YBX1 Y-box binding protein 1, Chlorocebus sabaeus

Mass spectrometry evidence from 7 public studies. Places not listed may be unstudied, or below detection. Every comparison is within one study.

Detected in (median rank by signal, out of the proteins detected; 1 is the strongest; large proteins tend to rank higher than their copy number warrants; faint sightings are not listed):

  COS-7 cells | rank 290 of 7900 (1 study)
  Vero E6 cells (Chlorocebus sabaeus with Severe acute respiratory syndrome coronavirus 2) | rank 360 of 2000 (6 studies, 230 to 3300)
  Vero E6 cells | rank 3200 of 6100 (1 study)